Dmel\CG6283 RE56633p in Drosophila melanogaster [Q9VB90]

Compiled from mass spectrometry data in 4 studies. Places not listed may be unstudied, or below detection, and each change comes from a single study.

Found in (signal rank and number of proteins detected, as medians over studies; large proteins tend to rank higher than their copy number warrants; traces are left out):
- midgut; #1300 of 2400 (1 study)
- larva; #2400 of 5100 (2 studies, 1700 to 3100)
- prepupa; #4800 of 6900 (1 study)

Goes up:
- heterozygous atg2 mutation vs mtDNA mutator alone [whole third instar Drosophila melanogaster larvae]: 4x (n=4)
- heterozygous dilp1 mutation vs mtDNA mutator alone [whole third instar Drosophila melanogaster larvae]: 3.9x (n=4)
- heterozygous tim14 mutation vs mtDNA mutator alone [whole third instar Drosophila melanogaster larvae]: 5.8x (n=4)

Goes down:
- P. entomophila infection (6 h) vs uninfected [dissected guts of adult male Drosophila melanogaster]: 2.5x (n=5)
- P. entomophila infection (16 h) vs uninfected [dissected guts of adult male Drosophila melanogaster]: 5.2x (n=5)
- P. entomophila infection (16 h) vs uninfected [dissected guts of adult female Drosophila melanogaster]: quantified only in female uninfected (n=5)
- POLγ exonuclease-deficient mtDNA mutator vs tamas wild-type control [whole third instar Drosophila melanogaster larvae]: 7.2x (n=4)
- 0 h RPF vs -4 h RPF [midguts of w1118 Drosophila melanogaster animals]: quantified only in -4 h RPF (n=4)